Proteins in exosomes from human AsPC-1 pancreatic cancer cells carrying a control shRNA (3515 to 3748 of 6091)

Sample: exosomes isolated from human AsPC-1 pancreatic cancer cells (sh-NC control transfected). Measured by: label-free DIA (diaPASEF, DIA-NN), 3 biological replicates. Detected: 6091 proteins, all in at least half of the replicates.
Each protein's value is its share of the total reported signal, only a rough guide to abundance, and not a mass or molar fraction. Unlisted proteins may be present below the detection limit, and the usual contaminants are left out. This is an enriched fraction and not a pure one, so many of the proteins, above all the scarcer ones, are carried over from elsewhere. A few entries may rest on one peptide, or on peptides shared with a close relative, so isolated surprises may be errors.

Rank,Gene,Description,Abundance (ppm),Detected in,Annotated in
3515,UBAC1,Ubiquitin-associated domain-containing protein 1,28,3/3,cytoplasm
3516,CFAP20,Cilia- and flagella-associated protein 20,28,3/3,nucleus and cytoplasm
3517,INTS10,Integrator complex subunit 10,28,3/3,nucleus
3518,AHNAK2,Protein AHNAK2,28,3/3,nucleus
3519,GNG2,Guanine nucleotide-binding protein G(I)/G(S)/G(O) subunit gamma-2,28,3/3,cell membrane
3520,TOR2A,Torsin-2A,28,3/3,endoplasmic reticulum
3521,PHAX,Phosphorylated adapter RNA export protein,28,2/3,nucleus and nucleoplasm
3522,ALKBH5,RNA demethylase ALKBH5,28,3/3,nucleus
3523,MAP2K4,Dual specificity mitogen-activated protein kinase kinase 4,28,3/3,cytoplasm and nucleus
3524,EPHA2,Ephrin type-A receptor 2,28,3/3,cell membrane and cell projection
3525,GNG7,Guanine nucleotide-binding protein G(I)/G(S)/G(O) subunit gamma-7,28,3/3,cell membrane
3526,LCMT1,Leucine carboxyl methyltransferase 1,28,3/3,
3527,KCNN4,Intermediate conductance calcium-activated potassium channel protein 4,28,3/3,cell membrane and cell projection
3528,SRCAP,Helicase SRCAP,28,3/3,nucleus
3529,MAP4K5,Mitogen-activated protein kinase kinase kinase kinase 5,28,3/3,cytoplasm
3530,SAA4,Serum amyloid A-4 protein,28,3/3,secreted
3531,TNFAIP8,Tumor necrosis factor alpha-induced protein 8,28,3/3,cytoplasm
3532,TOMM70,Mitochondrial import receptor subunit TOM70,28,3/3,mitochondrion
3533,DLG3,Disks large homolog 3,28,3/3,
3534,COLEC10,Collectin-10,28,3/3,secreted and Golgi
3535,STAMBPL1,AMSH-like protease,28,3/3,
3536,CDH13,Cadherin-13,28,3/3,cell membrane and cytoplasm
3537,ANAPC5,Anaphase-promoting complex subunit 5,28,3/3,nucleus and cytoplasm
3538,TRAPPC12,Trafficking protein particle complex subunit 12,28,3/3,endoplasmic reticulum and nucleus
3539,PIKFYVE,1-phosphatidylinositol 3-phosphate 5-kinase,28,3/3,endosome membrane and early endosome membrane
3540,MAP4,Microtubule-associated protein 4,28,3/3,cytoplasm and cytoskeleton
3541,RAF1,RAF proto-oncogene serine/threonine-protein kinase,28,3/3,cytoplasm and cell membrane
3542,EXT1,Exostosin-1,28,3/3,Golgi and endoplasmic reticulum
3543,PCYT1A,Choline-phosphate cytidylyltransferase A,28,3/3,cytoplasm and cytosol
3544,ITPR1,"Inositol 1,4,5-trisphosphate-gated calcium channel ITPR1",28,3/3,endoplasmic reticulum and cytoplasmic vesicle
3545,B4GALT1,"Beta-1,4-galactosyltransferase 1",28,3/3,Golgi and cell membrane
3546,KHNYN,Protein KHNYN,28,3/3,
3547,EGFR,Epidermal growth factor receptor,28,3/3,cell membrane and endoplasmic reticulum
3548,CDK2,Cyclin-dependent kinase 2,28,3/3,cytoplasm and cytoskeleton
3549,PDPR,"Pyruvate dehydrogenase phosphatase regulatory subunit, mitochondrial",28,3/3,mitochondrion
3550,ACAD9,"Complex I assembly factor ACAD9, mitochondrial",28,3/3,mitochondrion
3551,GPSM3,G-protein-signaling modulator 3,28,3/3,cytoplasm
3552,SDAD1,Protein SDA1 homolog,28,3/3,nucleus and nucleolus
3553,CYBRD1,Plasma membrane ascorbate-dependent reductase CYBRD1,28,3/3,cell membrane and apical cell membrane
3554,CAV1,Caveolin-1,28,3/3,Golgi and cell membrane
3555,ZNRF2,E3 ubiquitin-protein ligase ZNRF2,28,3/3,endosome membrane and lysosome
3556,SMG8,Nonsense-mediated mRNA decay factor SMG8,28,3/3,
3557,NADK2,"NAD kinase 2, mitochondrial",28,3/3,mitochondrion
3558,DDX24,ATP-dependent RNA helicase DDX24,27,3/3,cytoplasm and nucleus
3559,P3H1,Prolyl 3-hydroxylase 1,27,3/3,endoplasmic reticulum and secreted
3560,NINJ1,Ninjurin-1,27,3/3,cell membrane and synaptic cell membrane
3561,OAF,Out at first protein homolog,27,3/3,
3562,THEMIS2,Protein THEMIS2,27,3/3,nucleus and cytoplasm
3563,DHFR2,"Dihydrofolate reductase 2, mitochondrial",27,3/3,mitochondrion
3564,ZNFX1,NFX1-type zinc finger-containing protein 1,27,3/3,mitochondrion and cytoplasm
3565,DDX56,Probable ATP-dependent RNA helicase DDX56,27,3/3,nucleus and nucleolus
3566,STAT5A,Signal transducer and activator of transcription 5A,27,3/3,cytoplasm and nucleus
3567,HINT3,Adenosine 5'-monophosphoramidase HINT3,27,3/3,cytoplasm and nucleus
3568,KNTC1,Kinetochore-associated protein 1,27,3/3,cytoplasm and nucleus
3569,EEF1AKMT1,EEF1A lysine methyltransferase 1,27,3/3,cytoplasm
3570,BTAF1,TATA-binding protein-associated factor 172,27,3/3,nucleus
3571,ITGB4,Integrin beta-4,27,2/3,cell membrane and cell junction
3572,PLS1,Plastin-1,27,3/3,cytoplasm and cell projection
3573,ZNG1B,Zinc-regulated GTPase metalloprotein activator 1B,27,3/3,nucleus
3574,WWP1,NEDD4-like E3 ubiquitin-protein ligase WWP1,27,3/3,cytoplasm and cell membrane
3575,IGFBP2,Insulin-like growth factor-binding protein 2,27,3/3,secreted
3576,PLCL2,Inactive phospholipase C-like protein 2,27,3/3,cytoplasm
3577,DCAF5,DDB1- and CUL4-associated factor 5,27,3/3,
3578,ERO1A,ERO1-like protein alpha,27,3/3,endoplasmic reticulum and Golgi
3579,ABCF3,ATP-binding cassette sub-family F member 3,27,3/3,
3580,MAN1A2,"Mannosyl-oligosaccharide 1,2-alpha-mannosidase IB",27,3/3,Golgi
3581,CDK19,Cyclin-dependent kinase 19,27,3/3,cytoplasm and perinuclear region
3582,KIF3A,Kinesin-like protein KIF3A,27,3/3,cytoplasm and cytoskeleton
3583,ARL11,ADP-ribosylation factor-like protein 11,27,3/3,
3584,MRPL39,Large ribosomal subunit protein mL39,27,3/3,mitochondrion
3585,KIAA0930,Uncharacterized protein KIAA0930,27,3/3,
3586,GRAMD1B,Protein Aster-B,27,3/3,endoplasmic reticulum and cell membrane
3587,ABHD17B,Alpha/beta hydrolase domain-containing protein 17B,27,3/3,cell membrane and recycling endosome membrane
3588,DOCK1,Dedicator of cytokinesis protein 1,27,3/3,cytoplasm and membrane
3589,SAA1,Serum amyloid A-1 protein,27,3/3,secreted
3590,ZFR,Zinc finger RNA-binding protein,27,3/3,nucleus and cytoplasm
3591,FBXO4,F-box only protein 4,27,3/3,cytoplasm
3592,POLR3B,DNA-directed RNA polymerase III subunit RPC2,27,3/3,nucleus and cytoplasm
3593,NCKAP1,Nck-associated protein 1,27,3/3,cell membrane and cell projection
3594,LETM1,Mitochondrial proton/calcium exchanger protein,27,3/3,mitochondrion
3595,EPB41L1,Band 4.1-like protein 1,27,3/3,cytoplasm and cytoskeleton
3596,VPS26C,Vacuolar protein sorting-associated protein 26C,27,3/3,endosome
3597,CBX1,Chromobox protein homolog 1,27,3/3,nucleus
3598,CRABP2,Cellular retinoic acid-binding protein 2,27,3/3,cytoplasm and endoplasmic reticulum
3599,SIPA1L1,Signal-induced proliferation-associated 1-like protein 1,27,3/3,cytoplasm and cytoskeleton
3600,CCDC86,Coiled-coil domain-containing protein 86,27,3/3,nucleus and chromosome
3601,MLST8,Target of rapamycin complex subunit LST8,27,3/3,lysosome and cytoplasm
3602,PTK2,Focal adhesion kinase 1,27,3/3,cell junction and focal adhesion
3603,DENND4C,DENN domain-containing protein 4C,27,3/3,cytoplasmic vesicle membrane and cell membrane
3604,CEBPZ,CCAAT/enhancer-binding protein zeta,27,3/3,nucleus
3605,HMG20A,High mobility group protein 20A,27,3/3,nucleus
3606,CDK7,Cyclin-dependent kinase 7,27,3/3,nucleus and cytoplasm
3607,ACSL5,Long-chain-fatty-acid--CoA ligase 5,27,3/3,mitochondrion and endoplasmic reticulum
3608,EIF2B2,Translation initiation factor eIF2B subunit beta,27,3/3,cytoplasm and cytosol
3609,INF2,Inverted formin-2,27,3/3,cytoplasm and perinuclear region
3610,MED14,Mediator of RNA polymerase II transcription subunit 14,27,3/3,nucleus
3611,TRIM14,Tripartite motif-containing protein 14,27,3/3,mitochondrion and cytoplasmic vesicle
3612,AFG2A,ATPase family gene 2 protein homolog A,27,3/3,cytoplasm and mitochondrion
3613,COG8,Conserved oligomeric Golgi complex subunit 8,27,3/3,Golgi
3614,DPYD,Dihydropyrimidine dehydrogenase [NADP(+)],27,3/3,cytoplasm
3615,MT-ATP6,ATP synthase F(0) complex subunit a,27,3/3,mitochondrion
3616,PLCB4,"1-phosphatidylinositol 4,5-bisphosphate phosphodiesterase beta-4",27,3/3,cell membrane
3617,GM2A,Ganglioside GM2 activator,27,3/3,lysosome
3618,MAPKAP1,Target of rapamycin complex 2 subunit MAPKAP1,27,3/3,cell membrane and endoplasmic reticulum
3619,LAT,Linker for activation of T-cells family member 1,27,3/3,cell membrane
3620,BOP1,Ribosome biogenesis protein BOP1,27,3/3,nucleus and nucleolus
3621,VKORC1,Vitamin K epoxide reductase complex subunit 1,27,3/3,endoplasmic reticulum
3622,CHID1,Chitinase domain-containing protein 1,27,3/3,secreted and lysosome
3623,TG,Thyroglobulin,27,3/3,secreted
3624,TADA1,Transcriptional adapter 1,27,3/3,nucleus
3625,ANKRD13A,Ankyrin repeat domain-containing protein 13A,27,3/3,cell membrane and late endosome
3626,SUCLG2,"Succinate--CoA ligase [GDP-forming] subunit beta, mitochondrial",27,3/3,mitochondrion
3627,STX8,Syntaxin-8,27,3/3,membrane
3628,NDUFS7,"NADH dehydrogenase [ubiquinone] iron-sulfur protein 7, mitochondrial",26,3/3,mitochondrion
3629,RNF113A,E3 ubiquitin-protein ligase RNF113A,26,3/3,nucleus
3630,CTSA,Lysosomal protective protein,26,3/3,lysosome
3631,GLMN,Glomulin,26,3/3,
3632,MICAL2,[F-actin]-monooxygenase MICAL2,26,3/3,nucleus and cytoplasm
3633,TECTA,Alpha-tectorin,26,2/3,cell membrane and secreted
3634,COL1A1,Collagen alpha-1(I) chain,26,3/3,secreted and extracellular space
3635,GEMIN5,Gem-associated protein 5,26,3/3,nucleus and nucleoplasm
3636,TEP1,Telomerase protein component 1,26,3/3,nucleus and chromosome
3637,SDF4,45 kDa calcium-binding protein,26,3/3,Golgi and cytoplasm
3638,MSH6,DNA mismatch repair protein Msh6,26,3/3,nucleus and chromosome
3639,TOE1,Target of EGR1 protein 1,26,3/3,nucleus and nucleolus
3640,CCDC88B,Coiled-coil domain-containing protein 88B,26,3/3,membrane and cytoplasm
3641,TGFBR1,TGF-beta receptor type-1,26,3/3,cell membrane and cell junction
3642,DNASE2,Deoxyribonuclease-2-alpha,26,3/3,lysosome
3643,PYGM,"Glycogen phosphorylase, muscle form",26,3/3,
3644,NUB1,NEDD8 ultimate buster 1,26,3/3,nucleus
3645,MIER1,Mesoderm induction early response protein 1,26,3/3,nucleus and cytoplasm
3646,CIAPIN1,Anamorsin,26,3/3,cytoplasm and nucleus
3647,ZNF326,DBIRD complex subunit ZNF326,26,3/3,nucleus
3648,HLA-E,"HLA class I histocompatibility antigen, alpha chain E",26,3/3,cell membrane and Golgi
3649,CCN2,CCN family member 2,26,3/3,secreted and extracellular space
3650,RFC3,Replication factor C subunit 3,26,3/3,nucleus
3651,WASHC3,WASH complex subunit 3,26,3/3,early endosome
3652,NUP85,Nuclear pore complex protein Nup85,26,3/3,nucleus and nuclear pore complex
3653,CCM2,Cerebral cavernous malformations 2 protein,26,3/3,cytoplasm
3654,KIAA0319L,Dyslexia-associated protein KIAA0319-like protein,26,3/3,cytoplasmic granule membrane and Golgi
3655,METTL3,N(6)-adenosine-methyltransferase catalytic subunit METTL3,26,3/3,nucleus and cytoplasm
3656,RAD21,Double-strand-break repair protein rad21 homolog,26,3/3,nucleus and chromosome
3657,NIF3L1,NIF3-like protein 1,26,3/3,cytoplasm and nucleus
3658,ADCY7,Adenylate cyclase type 7,26,3/3,membrane
3659,PPFIA1,Liprin-alpha-1,26,3/3,cytoplasm and cell cortex
3660,SEC61B,Protein transport protein Sec61 subunit beta,26,3/3,endoplasmic reticulum
3661,FBP2,"Fructose-1,6-bisphosphatase isozyme 2",26,3/3,cell junction and cytoplasm
3662,STING1,Stimulator of interferon genes protein,26,3/3,endoplasmic reticulum and cytoplasm
3663,CDK14,Cyclin-dependent kinase 14,26,3/3,cell membrane and cytoplasm
3664,CTDSPL2,CTD small phosphatase-like protein 2,26,3/3,
3665,CDK9,Cyclin-dependent kinase 9,26,3/3,nucleus and cytoplasm
3666,MINPP1,Multiple inositol polyphosphate phosphatase 1,26,3/3,endoplasmic reticulum and secreted
3667,RBM33,RNA-binding protein 33,26,2/3,nucleus and cytoplasm
3668,ERGIC1,Endoplasmic reticulum-Golgi intermediate compartment protein 1,26,3/3,endoplasmic reticulum and Golgi
3669,SPRYD3,SPRY domain-containing protein 3,26,3/3,
3670,OAS1,2'-5'-oligoadenylate synthase 1,26,3/3,cytoplasm and mitochondrion
3671,MYBBP1A,Myb-binding protein 1A,26,3/3,cytoplasm and nucleus
3672,LTV1,Protein LTV1 homolog,26,3/3,cytoplasm
3673,KCTD10,BTB/POZ domain-containing adapter for CUL3-mediated RhoA degradation protein 3,26,3/3,nucleus
3674,GOLGB1,Golgin subfamily B member 1,26,3/3,Golgi
3675,ATP9A,Probable phospholipid-transporting ATPase IIA,26,3/3,early endosome membrane and recycling endosome membrane
3676,MED16,Mediator of RNA polymerase II transcription subunit 16,26,3/3,nucleus
3677,GID4,Glucose-induced degradation protein 4 homolog,26,3/3,
3678,CYP17A1,"Steroid 17-alpha-hydroxylase/17,20 lyase",26,3/3,endoplasmic reticulum and microsome membrane
3679,ILVBL,2-hydroxyacyl-CoA lyase 2,26,3/3,endoplasmic reticulum
3680,MIB1,E3 ubiquitin-protein ligase MIB1,26,3/3,cytoplasm and cytoskeleton
3681,SPARCL1,SPARC-like protein 1,26,3/3,secreted and extracellular space
3682,TST,Thiosulfate sulfurtransferase,26,3/3,mitochondrion
3683,WDR3,WD repeat-containing protein 3,26,3/3,nucleus and nucleolus
3684,ACADS,"Short-chain specific acyl-CoA dehydrogenase, mitochondrial",26,3/3,mitochondrion
3685,ZNF107,Zinc finger protein 107,26,3/3,
3686,DENND4A,C-myc promoter-binding protein,26,3/3,nucleus
3687,RUSF1,RUS family member 1,26,3/3,membrane
3688,TMCO1,Calcium load-activated calcium channel,26,3/3,endoplasmic reticulum and Golgi
3689,LRRC25,Leucine-rich repeat-containing protein 25,26,3/3,membrane and cytoplasm
3690,MRGBP,MRG/MORF4L-binding protein,26,3/3,nucleus
3691,RPRD2,Regulation of nuclear pre-mRNA domain-containing protein 2,26,3/3,
3692,VPS52,Vacuolar protein sorting-associated protein 52 homolog,26,3/3,Golgi and endosome membrane
3693,C1S,Complement C1s subcomponent,26,3/3,secreted and cell surface
3694,MYH11,Myosin-11,26,3/3,melanosome
3695,ADD3,Gamma-adducin,26,3/3,cytoplasm and cytoskeleton
3696,CRNKL1,Crooked neck-like protein 1,26,3/3,nucleus
3697,CHLSN,Protein cholesin,26,3/3,secreted
3698,SNAPIN,SNARE-associated protein Snapin,26,3/3,membrane and cytoplasm
3699,NOC2L,Nucleolar complex protein 2 homolog,26,3/3,nucleus and nucleoplasm
3700,LYST,Lysosomal-trafficking regulator,26,3/3,cytoplasm
3701,TVP23B,Golgi apparatus membrane protein TVP23 homolog B,26,3/3,membrane
3702,MOSPD2,Motile sperm domain-containing protein 2,26,3/3,endoplasmic reticulum
3703,ATL2,Atlastin-2,26,3/3,endoplasmic reticulum
3704,CNNM4,Metal transporter CNNM4,26,3/3,cell membrane
3705,YTHDF3,YTH domain-containing family protein 3,26,3/3,cytoplasm and cytosol
3706,GALNT1,Polypeptide N-acetylgalactosaminyltransferase 1,26,3/3,Golgi and secreted
3707,RAI14,Ankycorbin,25,3/3,cytoplasm and cytoskeleton
3708,HSD17B10,3-hydroxyacyl-CoA dehydrogenase type-2,25,3/3,mitochondrion
3709,INPP1,Inositol polyphosphate 1-phosphatase,25,3/3,
3710,CNOT9,CCR4-NOT transcription complex subunit 9,25,3/3,nucleus and cytoplasm
3711,TREM2,Triggering receptor expressed on myeloid cells 2,25,3/3,cell membrane and secreted
3712,DNAJC17,DnaJ homolog subfamily C member 17,25,3/3,cytoplasm and nucleus
3713,YES1,Tyrosine-protein kinase Yes,25,3/3,cell membrane and cytoplasm
3714,GORASP2,Golgi reassembly-stacking protein 2,25,3/3,Golgi and endoplasmic reticulum
3715,DDAH1,"N(G),N(G)-dimethylarginine dimethylaminohydrolase 1",25,3/3,
3716,LILRB2,Leukocyte immunoglobulin-like receptor subfamily B member 2,25,3/3,cell membrane
3717,POLR3D,DNA-directed RNA polymerase III subunit RPC4,25,3/3,nucleus
3718,ASAP1,"Arf-GAP with SH3 domain, ANK repeat and PH domain-containing protein 1",25,3/3,cytoplasm and membrane
3719,ACSF3,"Malonate--CoA ligase ACSF3, mitochondrial",25,3/3,mitochondrion
3720,WIZ,Protein Wiz,25,3/3,nucleus
3721,SLC22A4,Solute carrier family 22 member 4,25,3/3,apical cell membrane and basal cell membrane
3722,MKI67,Proliferation marker protein Ki-67,25,3/3,chromosome and nucleus
3723,STRN4,Striatin-4,25,3/3,cytoplasm
3724,DBR1,Lariat debranching enzyme,25,3/3,nucleus
3725,BPI,Bactericidal permeability-increasing protein,25,3/3,secreted and cytoplasmic granule membrane
3726,DENND2D,DENN domain-containing protein 2D,25,3/3,cytoplasm
3727,XPNPEP3,Xaa-Pro aminopeptidase 3,25,3/3,mitochondrion and cytoplasm
3728,MT-CO2,Cytochrome c oxidase subunit 2,25,3/3,mitochondrion
3729,CD83,CD83 antigen,25,2/3,membrane
3730,TRAF1,TNF receptor-associated factor 1,25,3/3,
3731,GFM1,"Elongation factor G, mitochondrial",25,3/3,mitochondrion
3732,SDSL,Serine dehydratase-like,25,3/3,
3733,SFRP1,Secreted frizzled-related protein 1,25,3/3,secreted
3734,CSAD,Cysteine sulfinic acid decarboxylase,25,3/3,
3735,UBE3C,Ubiquitin-protein ligase E3C,25,3/3,
3736,SAMD9,Sterile alpha motif domain-containing protein 9,25,3/3,cytoplasm
3737,FAP,Prolyl endopeptidase FAP,25,3/3,cell surface and cell membrane
3738,NOP14,Nucleolar protein 14,25,3/3,nucleus and nucleolus
3739,ARHGAP15,Rho GTPase-activating protein 15,25,3/3,cytoplasm and membrane
3740,SLC12A9,Solute carrier family 12 member 9,25,3/3,cell membrane and lysosome
3741,ATG12,Ubiquitin-like protein ATG12,25,3/3,cytoplasm and preautophagosomal structure membrane
3742,GINS3,DNA replication complex GINS protein PSF3,25,3/3,nucleus and chromosome
3743,TFCP2,Alpha-globin transcription factor CP2,25,3/3,nucleus
3744,TRIM56,E3 ubiquitin-protein ligase TRIM56,25,3/3,cytoplasm
3745,RCOR3,REST corepressor 3,25,3/3,nucleus
3746,DHX37,Probable ATP-dependent RNA helicase DHX37,25,3/3,nucleus and nucleolus
3747,ATP5MK,"ATP synthase F(0) complex subunit k, mitochondrial",25,3/3,mitochondrion
3748,AFG3L2,Mitochondrial inner membrane m-AAA protease component AFG3L2,25,3/3,mitochondrion